Adenylyl cyclase-associated protein (M0XNN4) in Hordeum vulgare

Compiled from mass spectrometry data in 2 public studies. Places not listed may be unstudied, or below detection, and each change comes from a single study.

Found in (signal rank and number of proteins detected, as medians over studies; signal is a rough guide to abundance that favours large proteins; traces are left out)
- root tip: rank 470 of 3900 (1 study)
- root: rank 440 of 1900 (1 study)
- shoot: rank 740 of 1800 (1 study)